== DG 20:1_18:1 ==

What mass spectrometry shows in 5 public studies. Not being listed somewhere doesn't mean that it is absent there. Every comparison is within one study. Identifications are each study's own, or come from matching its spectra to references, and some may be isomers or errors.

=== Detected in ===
  superior frontal white matter (Homo sapiens): 1 study
  superior parietal grey matter (Homo sapiens): 1 study
  superior parietal white matter (Homo sapiens): 1 study
  A375 cells (Homo sapiens): 1 study
  MIA PaCa-2 cells (Homo sapiens): 1 study
  liver (Mus musculus): 1 study

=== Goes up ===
  hepatocyte-specific Fitm2 knockout vs floxed control [liver of chow-fed mice]: 2.9x (n=5)
  3 days after induction of differentiation vs preadipocytes [primary human subcutaneous white preadipocytes expanded in culture and differentiated into adipocytes]: 2.2x (n=3)